# pgk (Phosphoglycerate kinase) in Mycolicibacterium smegmatis

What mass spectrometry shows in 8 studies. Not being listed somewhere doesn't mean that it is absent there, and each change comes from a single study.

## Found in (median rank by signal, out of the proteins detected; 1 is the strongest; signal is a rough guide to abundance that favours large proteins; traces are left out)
- cultured cells | no. 68 of 2800 (7 studies, 61 to 150)

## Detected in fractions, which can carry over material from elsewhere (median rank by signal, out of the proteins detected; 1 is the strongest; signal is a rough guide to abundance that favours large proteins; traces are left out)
- cultured cells, soluble fraction | no. 70 of 1600 (1 study)
- cultured cells, ribosomes | no. 630 of 3100 (1 study)

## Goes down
- ΔaltRP deletion vs ΔaltRP complemented with the altRP operon, zinc-limited [cell lysates of Mycolicibacterium smegmatis mc2155 cultured in Sauton's medium without zinc supplementation]: 1.6-fold (n=5)